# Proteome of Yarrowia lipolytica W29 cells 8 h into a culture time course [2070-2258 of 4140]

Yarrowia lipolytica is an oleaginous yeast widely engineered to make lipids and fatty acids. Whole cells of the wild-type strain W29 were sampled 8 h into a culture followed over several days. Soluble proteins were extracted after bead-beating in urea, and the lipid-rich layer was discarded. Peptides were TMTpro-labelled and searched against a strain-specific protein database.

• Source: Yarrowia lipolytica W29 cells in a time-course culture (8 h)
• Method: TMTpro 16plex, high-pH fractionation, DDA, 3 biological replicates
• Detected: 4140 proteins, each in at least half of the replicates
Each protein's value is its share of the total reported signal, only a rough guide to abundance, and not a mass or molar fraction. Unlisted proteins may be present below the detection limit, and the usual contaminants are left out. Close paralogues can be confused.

YALI_ATCC20460_B000140.1 (Note:Similar to AMACR Alpha-methylacyl-CoA racemase (Homo sapiens)): 86 ppm; YALI_ATCC20460_E010570.1 (Note:Protein of unknown function): 86 ppm; YALI_ATCC20460_D003310.1 (Note:Protein of unknown function): 86 ppm; YALI_ATCC20460_D010060.1 (Note:Protein of unknown function): 86 ppm; YALI_ATCC20460_C007270.1 (Note:Similar to cut3 Structural maintenance of chromosomes protein 4 (Schizosaccharomyces pombe (strain 972 / ATCC 24843))): 86 ppm; YALI_ATCC20460_A000710.1 (Note:Similar to SDH8 Succinate dehydrogenase assembly factor 4, mitochondrial (Saccharomyces cerevisiae (strain ATCC 204508 / S288c))): 86 ppm; YALI_ATCC20460_D010360.1 (Note:Similar to PUS4 tRNA pseudouridine synthase 4 (Saccharomyces cerevisiae (strain ATCC 204508 / S288c))): 86 ppm; YALI_ATCC20460_B008200.1 (Note:Similar to HPA3 D-amino-acid N-acetyltransferase HPA3 (Saccharomyces cerevisiae (strain ATCC 204508 / S288c))): 86 ppm; YALI_ATCC20460_B008970.1 (Note:Similar to LAS17 Proline-rich protein LAS17 (Saccharomyces cerevisiae (strain ATCC 204508 / S288c))): 86 ppm; YALI_ATCC20460_E001390.1 (Note:Similar to somA Transcriptional activator somA (Aspergillus fumigatus (strain ATCC MYA-4609 / CBS 101355 / FGSC A1100 / Af293))): 86 ppm; YALI_ATCC20460_F001020.1 (Note:Protein of unknown function): 86 ppm; YALI_ATCC20460_A004140.1 (Note:Similar to MNN21 Alpha-1,2-mannosyltransferase MNN21 (Candida albicans (strain SC5314 / ATCC MYA-2876))): 86 ppm; YALI_ATCC20460_E009960.1 (Note:Similar to YVC1 Calcium channel YVC1 (Candida albicans (strain SC5314 / ATCC MYA-2876))): 86 ppm; YALI_ATCC20460_C002990.1 (Note:Similar to NVJ2 Nucleus-vacuole junction protein 2 (Saccharomyces cerevisiae (strain ATCC 204508 / S288c))): 86 ppm; YALI_ATCC20460_D002200.1 (Note:Similar to NPL3 Serine/arginine (SR)-type shuttling mRNA binding protein NPL3 (Saccharomyces cerevisiae (strain ATCC 204508 / S288c))): 86 ppm; YALI_ATCC20460_D006550.1 (Note:Similar to sgd1 Suppressor of glycerol defect protein 1 (Schizosaccharomyces pombe (strain 972 / ATCC 24843))): 85 ppm; RMT2 (Note:Similar to RMT2 Protein arginine N-methyltransferase 2 (Yarrowia lipolytica (strain CLIB 122 / E 150))): 85 ppm; YALI_ATCC20460_D000860.1 (Note:Similar to EO 2-methylene-furan-3-one reductase (Solanum lycopersicum)): 85 ppm; NOG2 (Note:Similar to NOG2 Nucleolar GTP-binding protein 2 (Yarrowia lipolytica (strain CLIB 122 / E 150))): 85 ppm; PET112 (Note:Similar to PET112 Glutamyl-tRNA(Gln) amidotransferase subunit B, mitochondrial (Yarrowia lipolytica (strain CLIB 122 / E 150))): 85 ppm.
YALI_ATCC20460_F013010.1 (Note:Similar to SPBC146.08c S1-like domain-containing protein C146.08c (Schizosaccharomyces pombe (strain 972 / ATCC 24843))): 85 ppm; SBH1 (Note:Similar to SBH1 Protein transport protein Sec61 subunit beta (Yarrowia lipolytica (strain CLIB 122 / E 150))): 85 ppm; YALI_ATCC20460_A000580.1 (Note:Similar to GIM3 Prefoldin subunit 4 (Saccharomyces cerevisiae (strain ATCC 204508 / S288c))): 85 ppm; YALI_ATCC20460_D006800.1 (Note:Similar to FSH2 Family of serine hydrolases 2 (Saccharomyces cerevisiae (strain ATCC 204508 / S288c))): 85 ppm; YALI_ATCC20460_B004920.1 (Note:Similar to SPCC1739.01 Uncharacterized protein C1739.01 (Schizosaccharomyces pombe (strain 972 / ATCC 24843))): 85 ppm; YALI_ATCC20460_B007590.1 (Note:Similar to cka Casein kinase II subunit alpha (Neurospora crassa (strain ATCC 24698 / 74-OR23-1A / CBS 708.71 / DSM 1257 / FGSC 987))): 85 ppm; YALI_ATCC20460_E010510.1 (Note:Protein of unknown function): 85 ppm; YALI_ATCC20460_B006510.1 (Note:Similar to RET1 DNA-directed RNA polymerase III subunit RPC2 (Saccharomyces cerevisiae (strain ATCC 204508 / S288c))): 85 ppm; AKR1 (Note:Similar to AKR1 Palmitoyltransferase AKR1 (Yarrowia lipolytica (strain CLIB 122 / E 150))): 84 ppm; YALI_ATCC20460_F012940.1 (Note:Protein of unknown function): 84 ppm; YALI_ATCC20460_A004370.1 (Note:Similar to NGG1 Chromatin-remodeling complexes subunit NGG1 (Saccharomyces cerevisiae (strain ATCC 204508 / S288c))): 84 ppm; YALI_ATCC20460_E011620.1 (Note:Protein of unknown function): 84 ppm; YALI_ATCC20460_F009760.1 (Note:Similar to RSR1 Ras-related protein RSR1 (Candida albicans)): 84 ppm; YALI_ATCC20460_D007950.1 (Note:Similar to CAB4 Phosphopantetheine adenylyltransferase (Saccharomyces cerevisiae (strain ATCC 204508 / S288c))): 84 ppm; YALI_ATCC20460_F008560.1 (Note:Similar to SAS10 Something about silencing protein 10 (Saccharomyces cerevisiae (strain ATCC 204508 / S288c))): 84 ppm; YALI_ATCC20460_E012810.1 (Note:Similar to cmkB Calcium/calmodulin-dependent protein kinase cmkB (Emericella nidulans)): 84 ppm; YALI_ATCC20460_E011200.1 (Note:Protein of unknown function): 84 ppm; YALI_ATCC20460_D005940.1: 84 ppm; YALI_ATCC20460_C004430.1 (Note:Similar to TMP1 Thymidylate synthase (Candida albicans (strain SC5314 / ATCC MYA-2876))): 84 ppm; YALI_ATCC20460_D005640.1 (Note:Similar to rga5 Rho-GTPase-activating protein 5 (Schizosaccharomyces pombe (strain 972 / ATCC 24843))): 84 ppm.
YALI_ATCC20460_F005320.1 (Note:Similar to MAK11 Protein MAK11 (Saccharomyces cerevisiae (strain ATCC 204508 / S288c))): 84 ppm; YALI_ATCC20460_E012680.1 (Note:Similar to TSL1 Trehalose synthase complex regulatory subunit TSL1 (Saccharomyces cerevisiae (strain ATCC 204508 / S288c))): 84 ppm; YALI_ATCC20460_F002700.1 (Note:Protein of unknown function): 84 ppm; YALI_ATCC20460_D002130.1 (Note:Similar to SPAC56F8.02 Uncharacterized protein C56F8.02 (Schizosaccharomyces pombe (strain 972 / ATCC 24843))): 84 ppm; AIM24 (Note:Similar to AIM24 Altered inheritance of mitochondria protein 24, mitochondrial (Yarrowia lipolytica (strain CLIB 122 / E 150))): 83 ppm; YALI_ATCC20460_B005760.1 (Note:Similar to ubp12 Probable ubiquitin carboxyl-terminal hydrolase 12 (Schizosaccharomyces pombe (strain 972 / ATCC 24843))): 83 ppm; YALI_ATCC20460_B006450.1 (Note:Similar to RAM2 Protein farnesyltransferase/geranylgeranyltransferase type-1 subunit alpha (Candida albicans)): 83 ppm; YALI_ATCC20460_B001890.1 (Note:Similar to NAN1 NET1-associated nuclear protein 1 (Saccharomyces cerevisiae (strain ATCC 204508 / S288c))): 83 ppm; YALI_ATCC20460_F000700.1 (Note:Similar to notP' Short chain dehydrogenases/reductase notP' (Aspergillus versicolor)): 83 ppm; YALI_ATCC20460_F010270.1 (Note:Similar to RCF2 Respiratory supercomplex factor 2, mitochondrial (Saccharomyces cerevisiae (strain ATCC 204508 / S288c))): 83 ppm; YALI_ATCC20460_B007400.1 (Note:Protein of unknown function): 83 ppm; EAF3 (Note:Similar to EAF3 Chromatin modification-related protein EAF3 (Yarrowia lipolytica (strain CLIB 122 / E 150))): 83 ppm; YALI_ATCC20460_E006770.1 (Note:Similar to NUT2 Mediator of RNA polymerase II transcription subunit 10 (Yarrowia lipolytica (strain CLIB 122 / E 150))): 83 ppm; YALI_ATCC20460_E011930.1 (Note:Similar to CBC2 Nuclear cap-binding protein subunit 2 (Saccharomyces cerevisiae (strain ATCC 204508 / S288c))): 82 ppm; YALI_ATCC20460_F000710.1 (Note:Similar to bglI Probable beta-glucosidase I (Aspergillus fumigatus (strain CBS 144.89 / FGSC A1163 / CEA10))): 82 ppm; YALI_ATCC20460_D008070.1 (Note:Protein of unknown function): 82 ppm; YALI_ATCC20460_E001470.1 (Note:Similar to fcp1 RNA polymerase II subunit A C-terminal domain phosphatase (Schizosaccharomyces pombe (strain 972 / ATCC 24843))): 82 ppm; YALI_ATCC20460_C006070.1 (Note:Protein of unknown function): 82 ppm; YALI_ATCC20460_C008010.1 (Note:Protein of unknown function): 82 ppm; YALI_ATCC20460_B009000.1 (Note:Similar to ryh1 GTP-binding protein ryh1 (Schizosaccharomyces pombe (strain 972 / ATCC 24843))): 82 ppm.
YALI_ATCC20460_D009270.1 (Note:Similar to SPBC16H5.12c Uncharacterized protein C16H5.12c (Schizosaccharomyces pombe (strain 972 / ATCC 24843))): 82 ppm; YALI_ATCC20460_C003850.1 (Note:Protein of unknown function): 82 ppm; YALI_ATCC20460_E006840.1 (Note:Similar to YKL133C Protein MRG3-like (Saccharomyces cerevisiae (strain ATCC 204508 / S288c))): 82 ppm; RIM20 (Note:Similar to RIM20 pH-response regulator protein RIM20 (Yarrowia lipolytica (strain CLIB 122 / E 150))): 82 ppm; COQ3 (Note:Similar to COQ3 Ubiquinone biosynthesis O-methyltransferase, mitochondrial (Candida albicans)): 82 ppm; YALI_ATCC20460_C001590.1 (Note:Similar to PIN3): 81 ppm; YALI_ATCC20460_D010920.1 (Note:Protein of unknown function): 81 ppm; MGM101 (Note:Similar to MGM101 Mitochondrial genome maintenance protein MGM101 (Yarrowia lipolytica (strain CLIB 122 / E 150))): 81 ppm; YALI_ATCC20460_A000280.1 (Note:Similar to plp1 Thioredoxin domain-containing protein plp1 (Schizosaccharomyces pombe (strain 972 / ATCC 24843))): 81 ppm; YALI_ATCC20460_B005960.1 (Note:Similar to CAC2 Chromatin assembly factor 1 subunit B (Saccharomyces cerevisiae (strain ATCC 204508 / S288c))): 81 ppm; YALI_ATCC20460_E008850.1 (Note:Similar to mug157 Meiotically up-regulated gene 157 protein (Schizosaccharomyces pombe (strain 972 / ATCC 24843))): 80 ppm; YALI_ATCC20460_C006020.1 (Note:Similar to MRN1 RNA-binding protein MRN1 (Saccharomyces cerevisiae (strain ATCC 204508 / S288c))): 80 ppm; YALI_ATCC20460_E005400.1 (Note:Similar to pds5 Sister chromatid cohesion protein pds5 (Schizosaccharomyces pombe (strain 972 / ATCC 24843))): 80 ppm; YALI_ATCC20460_B004840.1 (Note:Similar to srp1 Pre-mRNA-splicing factor srp1 (Schizosaccharomyces pombe (strain 972 / ATCC 24843))): 80 ppm; set-2 (Note:Similar to set-2 Histone-lysine N-methyltransferase, H3 lysine-36 specific (Yarrowia lipolytica (strain CLIB 122 / E 150))): 80 ppm; YALI_ATCC20460_E010260.1 (Note:Similar to YBL086C Uncharacterized protein YBL086C (Saccharomyces cerevisiae (strain ATCC 204508 / S288c))): 79 ppm; YALI_ATCC20460_D009380.1 (Note:Similar to RTT10 tRNA (34-2'-O)-methyltransferase regulator RTT10 (Saccharomyces cerevisiae (strain ATCC 204508 / S288c))): 79 ppm; YALI_ATCC20460_D001240.1 (Note:Similar to ade5 Phosphoribosylglycinamide formyltransferase (Schizosaccharomyces pombe (strain 972 / ATCC 24843))): 79 ppm; YALI_ATCC20460_B004620.1 (Note:Protein of unknown function): 79 ppm; YALI_ATCC20460_B004830.1 (Note:Similar to MGA2 Protein MGA2 (Saccharomyces cerevisiae (strain ATCC 204508 / S288c))): 79 ppm.
DBP8 (Note:Similar to DBP8 ATP-dependent RNA helicase DBP8 (Yarrowia lipolytica (strain CLIB 122 / E 150))): 79 ppm; YALI_ATCC20460_B007480.1 (Note:Protein of unknown function): 79 ppm; YALI_ATCC20460_F006820.1 (Note:Similar to Bbox1 Gamma-butyrobetaine dioxygenase (Mus musculus)): 79 ppm; YALI_ATCC20460_C008860.1 (Note:Similar to ssh4 Protein ssh4 (Aspergillus clavatus (strain ATCC 1007 / CBS 513.65 / DSM 816 / NCTC 3887 / NRRL 1 / QM 1276 / 107))): 79 ppm; YALI_ATCC20460_C005340.1 (Note:Similar to ABD1 mRNA cap guanine-N(7) methyltransferase (Yarrowia lipolytica (strain CLIB 122 / E 150))): 79 ppm; YALI_ATCC20460_F000750.1 (Note:Similar to QCR8 Cytochrome b-c1 complex subunit 8, mitochondrial (Saccharomyces cerevisiae (strain ATCC 204508 / S288c))): 79 ppm; YALI_ATCC20460_E007030.1 (Note:Similar to DNF2 Phospholipid-transporting ATPase DNF2 (Saccharomyces cerevisiae (strain ATCC 204508 / S288c))): 79 ppm; YALI_ATCC20460_C005960.1 (Note:Similar to OLA1 Obg-like ATPase 1 (Saccharomyces cerevisiae (strain ATCC 204508 / S288c))): 79 ppm; YALI_ATCC20460_E009070.1 (Note:Similar to csmB Chitin synthase csmB (Aspergillus niger (strain ATCC MYA-4892 / CBS 513.88 / FGSC A1513))): 79 ppm; YALI_ATCC20460_E009570.1 (Note:Similar to HGT1 High-affinity glucose transporter (Kluyveromyces lactis (strain ATCC 8585 / CBS 2359 / DSM 70799 / NBRC 1267 / NRRL Y-1140 / WM37))): 79 ppm; YALI_ATCC20460_F010210.1 (Note:Similar to kap2 Probable cell surface ferric reductase kap2 (Aspergillus oryzae (strain ATCC 42149 / RIB 40))): 79 ppm; YALI_ATCC20460_D004780.1: 79 ppm; YALI_ATCC20460_E009860.1 (Note:Similar to SPAC3H5.11 Uncharacterized kinase C3H5.11 (Schizosaccharomyces pombe (strain 972 / ATCC 24843))): 78 ppm; YALI_ATCC20460_F005630.1 (Note:Similar to SPT4 Transcription elongation factor SPT4 (Candida albicans (strain SC5314 / ATCC MYA-2876))): 78 ppm; YALI_ATCC20460_B003770.1 (Note:Similar to cay1 Splicing factor cactin (Schizosaccharomyces pombe (strain 972 / ATCC 24843))): 78 ppm; YALI_ATCC20460_E001380.1 (Note:Protein of unknown function): 78 ppm; YALI_ATCC20460_A004900.1 (Note:Similar to YSP2 Membrane-anchored lipid-binding protein YSP2 (Saccharomyces cerevisiae (strain ATCC 204508 / S288c))): 78 ppm; TAH18 (Note:Similar to TAH18 NADPH-dependent diflavin oxidoreductase 1 (Yarrowia lipolytica (strain CLIB 122 / E 150))): 78 ppm; YALI_ATCC20460_D000780.1 (Note:Similar to pi041 Uncharacterized J domain-containing protein C17A3.05c (Schizosaccharomyces pombe (strain 972 / ATCC 24843))): 78 ppm; YALI_ATCC20460_E012370.1 (Note:Protein of unknown function): 78 ppm.
CWC21 (Note:Similar to CWC21 Pre-mRNA-splicing factor CWC21 (Yarrowia lipolytica (strain CLIB 122 / E 150))): 78 ppm; YALI_ATCC20460_E008600.1 (Note:Similar to ckb-2 Casein kinase II subunit beta-2 (Neurospora crassa (strain ATCC 24698 / 74-OR23-1A / CBS 708.71 / DSM 1257 / FGSC 987))): 78 ppm; YALI_ATCC20460_E008120.1 (Note:Protein of unknown function): 78 ppm; YALI_ATCC20460_D005620.1 (Note:Similar to ARB_01864 Secreted protein ARB_01864 (Arthroderma benhamiae (strain ATCC MYA-4681 / CBS 112371))): 78 ppm; CGI121 (Note:Similar to CGI121 EKC/KEOPS complex subunit CGI121 (Yarrowia lipolytica (strain CLIB 122 / E 150))): 78 ppm; YALI_ATCC20460_A005980.1 (Note:Protein of unknown function): 78 ppm; YALI_ATCC20460_B003210.1 (Note:Protein of unknown function): 78 ppm; YALI_ATCC20460_F012720.1 (Note:Protein of unknown function): 78 ppm; YALI_ATCC20460_E004420.1 (Note:Similar to YALI0E10571g Lipoyl synthase, mitochondrial (Yarrowia lipolytica (strain CLIB 122 / E 150))): 77 ppm; YALI_ATCC20460_C008670.1 (Note:Similar to cao1 Copper amine oxidase 1 (Schizosaccharomyces pombe (strain 972 / ATCC 24843))): 77 ppm; YALI_ATCC20460_A005230.1 (Note:Similar to CPR6 Peptidyl-prolyl cis-trans isomerase D (Yarrowia lipolytica (strain CLIB 122 / E 150))): 77 ppm; YALI_ATCC20460_E005940.1 (Note:Similar to SPS19 Peroxisomal 2,4-dienoyl-CoA reductase SPS19 [(3E)-enoyl-CoA-producing] (Saccharomyces cerevisiae (strain ATCC 204508 / S288c))): 77 ppm; YALI_ATCC20460_B007670.1 (Note:Similar to panB 3-methyl-2-oxobutanoate hydroxymethyltransferase (Emericella nidulans (strain FGSC A4 / ATCC 38163 / CBS 112.46 / NRRL 194 / M139))): 77 ppm; YALI_ATCC20460_C005220.1 (Note:Similar to ERV46 ER-derived vesicles protein ERV46 (Saccharomyces cerevisiae (strain ATCC 204508 / S288c))): 76 ppm; YALI_ATCC20460_C003790.1 (Note:Similar to STB3 Protein STB3 (Eremothecium gossypii (strain ATCC 10895 / CBS 109.51 / FGSC 9923 / NRRL Y-1056))): 76 ppm; YALI_ATCC20460_E010630.1 (Note:Similar to VMS1 tRNA endonuclease VMS1 (Saccharomyces cerevisiae (strain ATCC 204508 / S288c))): 76 ppm; YALI_ATCC20460_E005150.1 (Note:Protein of unknown function): 76 ppm; YALI_ATCC20460_E011890.1 (Note:Similar to Qptc Glutaminyl-peptide cyclotransferase (Ixodes scapularis)): 76 ppm; YALI_ATCC20460_D008390.1 (Note:Similar to SPAC8C9.11 Uncharacterized bolA-like protein C8C9.11 (Schizosaccharomyces pombe (strain 972 / ATCC 24843))): 76 ppm; YALI_ATCC20460_E003100.1 (Note:Similar to tsc2 Tuberous sclerosis 2 protein homolog (Schizosaccharomyces pombe (strain 972 / ATCC 24843))): 76 ppm.
YALI_ATCC20460_A005920.1 (Note:Similar to vps18 Vacuolar protein sorting-associated protein 18 homolog (Danio rerio)): 76 ppm; YALI_ATCC20460_A004020.1 (Note:Similar to TRZ1 Ribonuclease Z (Saccharomyces cerevisiae (strain ATCC 204508 / S288c))): 76 ppm; YALI_ATCC20460_D003320.1 (Note:Similar to PRY1 Protein PRY1 (Saccharomyces cerevisiae (strain ATCC 204508 / S288c))): 76 ppm; YALI_ATCC20460_F008380.1 (Note:Protein of unknown function): 76 ppm; YALI_ATCC20460_F011480.1 (Note:Similar to SEC2 Rab guanine nucleotide exchange factor SEC2 (Saccharomyces cerevisiae (strain ATCC 204508 / S288c))): 76 ppm; YALI_ATCC20460_B007470.1 (Note:Similar to YGL242C Ankyrin repeat-containing protein YGL242C (Saccharomyces cerevisiae (strain ATCC 204508 / S288c))): 75 ppm; YALI_ATCC20460_C005660.1 (Note:Similar to ARF6 ADP-ribosylation factor 6 (Gallus gallus)): 75 ppm; YALI_ATCC20460_E008500.1 (Note:Similar to DDO D-aspartate oxidase (Komagataella phaffii (strain GS115 / ATCC 20864))): 75 ppm; YALI_ATCC20460_D006930.1 (Note:Similar to YJL055W LOG family protein YJL055W (Saccharomyces cerevisiae (strain ATCC 204508 / S288c))): 75 ppm; YALI_ATCC20460_E000440.1 (Note:Similar to mdr2 ABC multidrug transporter mdr2 (Aspergillus fumigatus (strain ATCC MYA-4609 / CBS 101355 / FGSC A1100 / Af293))): 75 ppm; ADI1 (Note:Similar to ADI1 Acireductone dioxygenase (Yarrowia lipolytica (strain CLIB 122 / E 150))): 75 ppm; YALI_ATCC20460_E012130.1 (Note:Similar to IRS4 Increased rDNA silencing protein 4 (Yarrowia lipolytica (strain CLIB 122 / E 150))): 75 ppm; YALI_ATCC20460_C004380.1 (Note:Similar to MRPL11 Large ribosomal subunit protein uL10m (Saccharomyces cerevisiae (strain ATCC 204508 / S288c))): 75 ppm; YALI_ATCC20460_F009080.1 (Note:Similar to RPF1 Ribosome production factor 1 (Saccharomyces cerevisiae (strain ATCC 204508 / S288c))): 75 ppm; YALI_ATCC20460_C005840.1 (Note:Protein of unknown function): 75 ppm; ISN1 (Note:Similar to ISN1 IMP-specific 5'-nucleotidase 1 (Yarrowia lipolytica (strain CLIB 122 / E 150))): 75 ppm; YALI_ATCC20460_D001290.1 (Note:Similar to chsB Chitin synthase B (Aspergillus oryzae (strain ATCC 42149 / RIB 40))): 75 ppm; YALI_ATCC20460_E002810.1 (Note:Similar to rsc7 Chromatin structure-remodeling complex subunit rsc7 (Schizosaccharomyces pombe (strain 972 / ATCC 24843))): 75 ppm; YALI_ATCC20460_F008850.1 (Note:Similar to SPAC19G12.05 Uncharacterized mitochondrial carrier C19G12.05 (Schizosaccharomyces pombe (strain 972 / ATCC 24843))): 75 ppm; YALI_ATCC20460_B004080.1 (Note:Similar to TRM6 tRNA (adenine(58)-N(1))-methyltransferase non-catalytic subunit TRM6 (Yarrowia lipolytica (strain CLIB 122 / E 150))): 75 ppm.
YALI_ATCC20460_B008230.1 (Note:Similar to ICP55 Intermediate cleaving peptidase 55 (Saccharomyces cerevisiae (strain ATCC 204508 / S288c))): 75 ppm; YALI_ATCC20460_C000130.1 (Note:Similar to CHD1 Chromo domain-containing protein 1 (Saccharomyces cerevisiae (strain ATCC 204508 / S288c))): 75 ppm; YALI_ATCC20460_B006520.1 (Note:Similar to Histone H1 (Ascobolus immersus)): 75 ppm; YALI_ATCC20460_F007900.1 (Note:Similar to rlmA MADS-box transcription factor rlmA (Aspergillus fumigatus (strain CBS 144.89 / FGSC A1163 / CEA10))): 75 ppm; YALI_ATCC20460_F007740.1 (Note:Similar to PEX7 Peroxisomal targeting signal 2 receptor (Saccharomyces cerevisiae (strain ATCC 204508 / S288c))): 74 ppm; YALI_ATCC20460_C004930.1 (Note:Protein of unknown function): 74 ppm; YALI_ATCC20460_C004390.1 (Note:Protein of unknown function): 74 ppm; YALI_ATCC20460_D009420.1 (Note:Similar to DBP7 ATP-dependent RNA helicase DBP7 (Yarrowia lipolytica (strain CLIB 122 / E 150))): 74 ppm; YALI_ATCC20460_C002110.1 (Note:Protein of unknown function): 74 ppm; YALI_ATCC20460_C007550.1 (Note:Similar to PHO2 Acid phosphatase (Yarrowia lipolytica (strain CLIB 122 / E 150))): 74 ppm; YALI_ATCC20460_F010030.1 (Note:Similar to BYE1 Transcription factor BYE1 (Yarrowia lipolytica (strain CLIB 122 / E 150))): 74 ppm; YALI_ATCC20460_A003250.1 (Note:Similar to FOL2 GTP cyclohydrolase 1 (Saccharomyces cerevisiae (strain ATCC 204508 / S288c))): 74 ppm; YALI_ATCC20460_B002070.1 (Note:Similar to RMD1 Sporulation protein RMD1 (Saccharomyces cerevisiae (strain ATCC 204508 / S288c))): 74 ppm; DPH5 (Note:Similar to DPH5 Diphthine methyl ester synthase (Yarrowia lipolytica (strain CLIB 122 / E 150))): 74 ppm; YALI_ATCC20460_C001790.1 (Note:Similar to RQC1 Ribosome quality control complex subunit 1 (Saccharomyces cerevisiae (strain ATCC 204508 / S288c))): 74 ppm; YALI_ATCC20460_E008090.1 (Note:Similar to BCKDK Branched-chain alpha-ketoacid dehydrogenase kinase (Bos taurus)): 74 ppm; YALI_ATCC20460_F013330.1 (Note:Similar to SPAC2G11.14 Putative transcription initiation factor TFIID 111 kDa subunit (Schizosaccharomyces pombe (strain 972 / ATCC 24843))): 74 ppm; YALI_ATCC20460_D002660.1 (Note:Protein of unknown function): 74 ppm; YALI_ATCC20460_E004640.1 (Note:Protein of unknown function): 74 ppm; YALI_ATCC20460_E009390.1 (Note:Similar to RPD3 Histone deacetylase RPD3 (Saccharomyces cerevisiae (strain ATCC 204508 / S288c))): 74 ppm.
YALI_ATCC20460_F012160.1 (Note:Similar to MSB1 Morphogenesis-related protein MSB1 (Saccharomyces cerevisiae (strain ATCC 204508 / S288c))): 74 ppm; YALI_ATCC20460_F009260.1 (Note:Similar to ELP4 Elongator complex protein 4 (Saccharomyces cerevisiae (strain ATCC 204508 / S288c))): 74 ppm; YALI_ATCC20460_D000200.1 (Note:Protein of unknown function): 73 ppm; YALI_ATCC20460_E002730.1 (Note:Similar to ADF1 Adherence factor (Candida albicans (strain SC5314 / ATCC MYA-2876))): 73 ppm; YALI_ATCC20460_F011360.1 (Note:Similar to RAD53 Serine/threonine-protein kinase RAD53 (Saccharomyces cerevisiae (strain ATCC 204508 / S288c))): 73 ppm; YALI_ATCC20460_E004830.1 (Note:Protein of unknown function): 73 ppm; YALI_ATCC20460_F004980.1 (Note:Similar to CPY1 Carboxypeptidase Y (Candida albicans)): 73 ppm; YALI_ATCC20460_E000180.1 (Note:Protein of unknown function): 73 ppm; YALI_ATCC20460_D010030.1 (Note:Protein of unknown function): 73 ppm; DTD1 (Note:Similar to DTD1 D-aminoacyl-tRNA deacylase (Yarrowia lipolytica (strain CLIB 122 / E 150))): 73 ppm; YALI_ATCC20460_C004200.1 (Note:Protein of unknown function): 73 ppm; YALI_ATCC20460_C001690.1 (Note:Similar to rrp17 Ribosomal RNA-processing protein 17 (Schizosaccharomyces pombe (strain 972 / ATCC 24843))): 73 ppm; YALI_ATCC20460_C000660.1 (Note:Similar to SEC10 Exocyst complex component SEC10 (Saccharomyces cerevisiae (strain ATCC 204508 / S288c))): 73 ppm; YALI_ATCC20460_C003520.1 (Note:Protein of unknown function): 73 ppm; YALI_ATCC20460_E009300.1: 73 ppm; YALI_ATCC20460_B006830.1 (Note:Protein of unknown function): 73 ppm; YALI_ATCC20460_B004410.1: 73 ppm; YALI_ATCC20460_C003560.1 (Note:Similar to BET3 Trafficking protein particle complex subunit BET3 (Saccharomyces cerevisiae (strain ATCC 204508 / S288c))): 73 ppm; COQ2 (Note:Similar to COQ2 4-hydroxybenzoate polyprenyltransferase, mitochondrial (Saccharomyces cerevisiae (strain ATCC 204508 / S288c))): 73 ppm; PAN3 (Note:Similar to PAN3 PAN2-PAN3 deadenylation complex subunit PAN3 (Yarrowia lipolytica (strain CLIB 122 / E 150))): 72 ppm.
YALI_ATCC20460_E006120.1 (Note:Similar to pi038 Deoxyribonuclease Tat-D (Schizosaccharomyces pombe (strain 972 / ATCC 24843))): 72 ppm; YALI_ATCC20460_C005580.1 (Note:Similar to SPCC70.08c Uncharacterized methyltransferase C70.08c (Schizosaccharomyces pombe (strain 972 / ATCC 24843))): 72 ppm; YALI_ATCC20460_D011170.1 (Note:Similar to trp4 Anthranilate phosphoribosyltransferase (Schizosaccharomyces pombe (strain 972 / ATCC 24843))): 72 ppm; YALI_ATCC20460_F002400.1 (Note:Similar to RPB3 DNA-directed RNA polymerase II subunit RPB3 (Saccharomyces cerevisiae (strain ATCC 204508 / S288c))): 72 ppm; YALI_ATCC20460_A006580.1 (Note:Similar to RRP9 Ribosomal RNA-processing protein 9 (Saccharomyces cerevisiae (strain ATCC 204508 / S288c))): 72 ppm; YALI_ATCC20460_A000440.1 (Note:Similar to MET1 Uroporphyrinogen-III C-methyltransferase (Saccharomyces cerevisiae (strain ATCC 204508 / S288c))): 72 ppm; YALI_ATCC20460_B006720.1 (Note:Similar to RSM26 Small ribosomal subunit protein mS42 (Saccharomyces cerevisiae (strain ATCC 204508 / S288c))): 72 ppm; YALI_ATCC20460_B003040.1 (Note:Protein of unknown function): 72 ppm; YALI_ATCC20460_A000940.1 (Note:Similar to hyuC N-carbamoyl-L-amino-acid hydrolase (Rhizobium meliloti)): 72 ppm.